# LOC100305775 Glutathione peroxidase in Glycine max

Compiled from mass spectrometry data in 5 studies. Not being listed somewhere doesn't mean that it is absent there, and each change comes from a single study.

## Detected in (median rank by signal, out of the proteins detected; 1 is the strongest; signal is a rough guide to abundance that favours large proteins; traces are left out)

alternative protein food  rank 630 of 4300 (1 study)
leaf  rank 430 of 1900 (3 studies, 200 to 460)
leaf (Glycine max with Tetranychus urticae)  rank 420 of 840 (1 study)
tofu  rank 830 of 1300 (1 study)